**ORLIKE (Protein ORANGE-LIKE, chloroplastic) in Arabidopsis thaliana**

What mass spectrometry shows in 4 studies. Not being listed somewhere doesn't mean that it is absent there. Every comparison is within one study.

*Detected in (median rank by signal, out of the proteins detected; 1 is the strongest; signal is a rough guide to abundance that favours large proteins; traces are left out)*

• whole plant [no. 2700 of 4300 (1 study)]
• seedling [no. 3200 of 5400 (2 studies, 2900 to 3600)]

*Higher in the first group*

• lon1-1 mutant vs wild type Col-0 [8-day-old dark-grown seedlings of Arabidopsis thaliana]: 1.6x (n=3)

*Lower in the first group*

• pNHP1 line vs wild type [leaves of 28-day-old Arabidopsis thaliana plants]: 3.3x (n=3)
• pNHP2 line vs wild type [leaves of 28-day-old Arabidopsis thaliana plants]: 5.9x (n=3)